**Zymomonas mobilis ZMO1786 (Uncharacterized protein)**

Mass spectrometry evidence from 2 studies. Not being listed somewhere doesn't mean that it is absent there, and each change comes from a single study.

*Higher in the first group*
cellobiose-adapted growth vs glucose growth — cell pellets of Zymomonas mobilis ZM4 expressing Caulobacter crescentus glycosyl hydrolase GH3 — 1.9× (n=3)

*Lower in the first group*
50% hydrolysate vs minimal medium — Zymomonas mobilis ZM4 cultures grown anaerobically — 1.7× (n=3)
100% hydrolysate vs minimal medium — Zymomonas mobilis ZM4 cultures grown anaerobically — 2.2× (n=3)